1700010I14Rik (GI:13385330), Mus musculus

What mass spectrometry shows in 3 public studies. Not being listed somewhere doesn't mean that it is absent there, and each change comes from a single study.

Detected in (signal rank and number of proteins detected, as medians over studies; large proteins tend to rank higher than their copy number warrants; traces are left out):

- dentate gyrus | no. 350 of 4700 (1 study)
- testis | no. 3500 of 5900 (1 study)

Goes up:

- 4 weeks vs 1 week of age, in brain of C57BL/6J mice: 1.6-fold (n=9)